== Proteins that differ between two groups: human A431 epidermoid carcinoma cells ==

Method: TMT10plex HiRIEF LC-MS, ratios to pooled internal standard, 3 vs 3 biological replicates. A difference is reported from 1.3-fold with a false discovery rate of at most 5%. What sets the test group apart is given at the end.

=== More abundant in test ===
ALPG Alkaline phosphatase, germ cell type; 2.4x, 3/3 agree
ALDH3B1 Aldehyde dehydrogenase family 3 member B1; 1.6x, 3/3 agree
HSPB8 Heat shock protein beta-8; 1.5x, 3/3 agree
STEAP4 STEAP4 metalloreductase; 1.4x, 3/3 agree
CLIC3 Chloride intracellular channel protein 3; 1.4x, 3/3 agree
NEDD9 Enhancer of filamentation 1; 1.4x, 3/3 agree
MUC4 mucin 4, cell surface associated; 1.4x, 3/3 agree
ACCS 1-aminocyclopropane-1-carboxylate synthase-like protein 1; 1.4x, 3/3 agree
SLC7A11 Cystine/glutamate transporter; 1.4x, 3/3 agree
CTSA Lysosomal protective protein; 1.3x, 3/3 agree

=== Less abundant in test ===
DUSP4 Dual specificity protein phosphatase 4; 1.9x, 3/3 agree
FOSL1 Fos-related antigen 1; 1.8x, 3/3 agree
FXYD5 FXYD domain-containing ion transport regulator 5; 1.6x, 3/3 agree
IL1A Interleukin-1 alpha; 1.6x, 3/3 agree
TIMP3 Metalloproteinase inhibitor 3; 1.5x, 3/3 agree
TRIB3 Tribbles homolog 3; 1.5x, 3/3 agree
EPHA2 Ephrin type-A receptor 2; 1.4x, 3/3 agree
DNMBP dynamin binding protein; 1.4x, 3/3 agree
MMP15 Matrix metalloproteinase-15; 1.4x, 3/3 agree
MICA MHC class I polypeptide-related sequence A; 1.4x, 3/3 agree
JUNB Transcription factor JunB; 1.3x, 3/3 agree
PLAU Urokinase-type plasminogen activator; 1.3x, 3/3 agree
UBE2E3 ubiquitin conjugating enzyme E2 E3; 1.3x, 3/3 agree
APEX2 DNA-(apurinic or apyrimidinic site) endonuclease 2; 1.3x, 3/3 agree
PHLDA2 Pleckstrin homology-like domain family A member 2; 1.3x, 3/3 agree

The comparison: gefitinib (24 h) vs untreated, both with BCL6 siRNA. A431 epidermoid carcinoma cells, which have amplified EGFR, were transfected with an siRNA against BCL6 for 24 h and then cultured with or without 2.5 µM gefitinib for 24 h. BCL6 is a transcriptional repressor that rises in these cells when EGFR is inhibited, so knocking it down tests how the drug response looks without it.

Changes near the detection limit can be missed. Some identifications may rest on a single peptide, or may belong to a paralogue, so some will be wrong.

The decreased proteins include targets of ERK and AP-1 signalling such as DUSP4, FOSL1, JUNB, IL1A and PLAU, as expected when EGFR kinase activity is blocked.